P33monox – Putative monooxygenase p33MONOX, Rattus norvegicus [Q5U2R6]

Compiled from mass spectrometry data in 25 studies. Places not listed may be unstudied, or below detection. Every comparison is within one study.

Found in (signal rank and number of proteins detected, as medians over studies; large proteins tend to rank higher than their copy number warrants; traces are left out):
  atrial cardiomyocytes	rank 1100 of 4400 (1 study)
  kidney	rank 2200 of 7600 (2 studies, 2200 to 2300)
  spinal cord	rank 1600 of 3900 (2 studies, 1000 to 2200)
  visual cortex	rank 1200 of 1900 (1 study)
  lateral septum	rank 1800 of 3800 (1 study)
  kidney tubules	rank 2500 of 5900 (1 study)
  heart	rank 2400 of 5400 (4 studies, 1400 to 3700)
  neurointermediate lobe of pituitary	rank 2900 of 7400 (2 studies, 2900 to 3000)
  hippocampus	rank 2700 of 5600 (5 studies, 2100 to 3400)
  cerebellar white matter	rank 2600 of 4900 (1 study)
  cardiomyocytes	rank 2800 of 5500 (1 study)
  nucleus accumbens	rank 3100 of 5900 (2 studies, 2800 to 3400)
  medial prefrontal cortex	rank 2800 of 4500 (1 study)
  cerebellum molecular layer	rank 3000 of 5100 (1 study)
  frontal cortex	rank 3500 of 6700 (1 study)
  glomerulus	rank 3600 of 6200 (1 study)
  INS-1E cells	rank 6600 of 10000 (1 study)

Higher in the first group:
  3 days of differentiation vs undifferentiated myoblasts, in membrane-enriched fraction of rat L6 myoblast cell line differentiated into myotubes: 1.4x (n=3)

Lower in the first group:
  doxorubicin vs saline, in hearts of young Sprague-Dawley rats, males and females pooled: 2.3x (n=6)

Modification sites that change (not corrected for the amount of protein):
  S236 phosphorylation (Q5U2R6): DNP vs untreated, in differentiated rat L6 myotubes: 2.3x higher (n=4)